**UGT2B17 – UDP-glucuronosyltransferase 2B17, Homo sapiens**

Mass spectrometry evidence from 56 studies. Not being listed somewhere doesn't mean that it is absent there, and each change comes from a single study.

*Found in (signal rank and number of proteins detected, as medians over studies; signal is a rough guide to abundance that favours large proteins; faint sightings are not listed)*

• jejunal enterocytes [rank 87 of 6200 (1 study)]
• colon goblet cells [rank 96 of 6800 (1 study)]
• ascending colon [rank 66 of 2300 (1 study)]
• jejunal mucosa [rank 260 of 6400 (1 study)]
• LNCaP cells [rank 320 of 5100 (4 studies, 280 to 2500)]
• hepatocytes [rank 290 of 3400 (4 studies, 170 to 350)]
• LNCaP AI cells [rank 650 of 6700 (1 study)]
• primary hepatocytes [rank 600 of 4900 (3 studies, 110 to 1300)]
• feces [rank 220 of 610 (1 study)]
• liver [rank 740 of 4700 (16 studies, middle half 260 to 1300)]
• EBC-1 cells [rank 980 of 7100 (1 study)]
• colon [rank 840 of 4400 (5 studies, 430 to 2300)]
• colon organoids [rank 1100 of 7500 (1 study)]
• pancreatic duct-like organoids [rank 930 of 4200 (1 study)]
• intestine [rank 780 of 2600 (1 study)]
• prostate cancer cells [rank 1300 of 4200 (2 studies, 650 to 1900)]
• colorectal tumor [rank 1600 of 6100 (3 studies, 1300 to 2400)]
• liver spheroids [rank 1600 of 5900 (1 study)]
• appendix [rank 1100 of 2000 (1 study)]
• transplanted colon organoids [rank 1800 of 4700 (1 study)]
• GP2d cells [rank 2600 of 6700 (1 study)]
• bile duct [rank 2200 of 4600 (1 study)]
• colorectal adenoma [rank 2700 of 5200 (2 studies, 2400 to 3000)]
• MM.1S cells [rank 2900 of 5400 (2 studies, 2700 to 3100)]
• ovarian tumor [rank 6100 of 8900 (1 study)]

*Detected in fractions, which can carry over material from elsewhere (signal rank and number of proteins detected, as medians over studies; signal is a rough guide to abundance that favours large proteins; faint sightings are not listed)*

• liver, microsomes [rank 89 of 3800 (1 study)]
• liver, RIPA-soluble fraction [rank 290 of 2200 (1 study)]

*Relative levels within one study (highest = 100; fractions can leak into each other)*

• CCRF-SB cells 100, COG-LL-356h cells 45, LC4-1 cells 7, RPMI-8402 cells 7, down to BE-13 cells 2

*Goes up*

• human jejunal enteroids derived from adult stem cells; apical-out suspension culture vs Matrigel culture, both in differentiation medium for 6 days: 140× (n=4)
• fresh-frozen tumour tissue from patients with liver or bile duct cancers; hepatocellular carcinoma vs intrahepatic cholangiocarcinoma on normal liver: 20× (n=6)
• human LNCaP prostate cancer cells grown as 3D organoids in matrix; bicalutamide-resistant vs parental: 2.5× (n=4)
• human LNCaP prostate cancer cells grown as 3D organoids in matrix; apalutamide-resistant vs parental: 2.5× (n=4)
• human MIA PaCa-2 pancreatic cancer cells; JPH203 vs untreated: 1.4× (n=3)

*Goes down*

• ascending colon biopsies from pediatric patients; Crohn's disease affected area vs control: 2.1× (n=32)
• ascending colon biopsies from pediatric patients; ulcerative colitis affected area vs control: 3× (n=30)
• extracellular vesicles isolated from the interstitium of human colon tissue; colon tumour vs non-tumour mucosa: 9.3× (n=10)
• formalin-fixed paraffin-embedded tissue from colorectal cancer patients; primary colorectal cancer tumour vs normal colon tissue: 38× (n=16)
• colon tissue of patients with metastatic colorectal cancer; primary colorectal carcinoma vs normal adjacent mucosa: 31× (n=4)
• colon tissue from colorectal cancer patients; colorectal cancer tumor vs adjacent normal tissue: 9.3× (n=45)
• liver tissue from patients with hepatocellular carcinoma; hepatocellular carcinoma tumor vs adjacent non-tumor tissue: 3.6× (n=124)
• liver tissue of hepatocellular carcinoma patients; hepatocellular carcinoma tumor vs matched adjacent non-tumor tissue: 3.3× (n=8)
• liver tissue of patients with metastatic colorectal cancer vs colon tissue of patients with metastatic colorectal cancer; liver metastasis vs normal adjacent colon mucosa: 39× (n=4)
• RIPA-soluble protein fraction of human liver tissue; severe alcohol-related hepatitis vs healthy liver: 3.3× (n=11)
• RIPA-insoluble protein fraction of human liver tissue; severe alcohol-related hepatitis vs alcohol-related cirrhosis: 2.5× (n=11)
• liver tissue of adults; autoimmune hepatitis vs metabolic dysfunction-associated steatotic liver disease: 5.9× (n=15)
• human LNCaP cells grown in charcoal-stripped serum medium; 10 nM R1881 vs ethanol vehicle: 2.8× (n=3)
• tissue-engineered human veins; reconditioning with whole blood vs decellularized: 2.2× (n=15)